# CDC23 (Anaphase-promoting complex subunit CDC23) in Saccharomyces cerevisiae

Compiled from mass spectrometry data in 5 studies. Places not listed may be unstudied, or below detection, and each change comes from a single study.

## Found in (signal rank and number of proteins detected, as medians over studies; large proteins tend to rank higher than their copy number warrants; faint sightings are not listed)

- cultured cells [no. 2400 of 3900 (4 studies, 2100 to 2700)]

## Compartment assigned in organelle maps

- nucleus [yeast cells]

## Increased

- Saccharomyces cerevisiae cultures (total lysate) | 42 °C for 30 min vs 25 °C | 4.1-fold (n=3)